Dmel\CG6984 – Enoyl-CoA hydratase domain-containing protein 3, mitochondrial, Drosophila melanogaster

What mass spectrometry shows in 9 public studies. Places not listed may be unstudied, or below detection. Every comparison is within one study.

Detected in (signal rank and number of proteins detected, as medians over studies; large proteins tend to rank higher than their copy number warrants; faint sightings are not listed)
- S2R+ cells — no. 1800 of 4200 (1 study)
- head — no. 2100 of 5300 (3 studies, 1900 to 2900)
- larva — no. 2500 of 5100 (2 studies, 1800 to 3200)
- prepupa — no. 3000 of 6900 (1 study)
- testis — no. 3700 of 5700 (1 study)

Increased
- dissected guts of adult male Drosophila melanogaster; P. entomophila infection (6 h) vs uninfected: 1.6-fold (n=5)
- dissected guts of adult male Drosophila melanogaster; P. entomophila infection (16 h) vs uninfected: 2.1-fold (n=5)
- dissected guts of adult female Drosophila melanogaster; P. entomophila infection (16 h) vs uninfected: 1.9-fold (n=5)

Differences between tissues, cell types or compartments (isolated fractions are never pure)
- Drosophila melanogaster; jump muscle vs flight muscle: 1.3-fold lower (n=2)